Title: Aedes aegypti 5569700, small monomeric GTPase

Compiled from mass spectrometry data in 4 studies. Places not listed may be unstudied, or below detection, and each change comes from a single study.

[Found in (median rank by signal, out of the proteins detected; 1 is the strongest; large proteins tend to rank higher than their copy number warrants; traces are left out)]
testis (Aedes aegypti with Wolbachia pipientis) | #680 of 2400 (1 study)
larva | #430 of 860 (1 study)
Aag-2 cells (Aedes aegypti with Chikungunya virus) | #550 of 1300 (1 study)
Aag-2 cells | #610 of 1400 (1 study)
midgut | #1300 of 2900 (1 study)

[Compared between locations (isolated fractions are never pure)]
early embryo vs testis, in Aedes aegypti: 2.8-fold lower (n=3)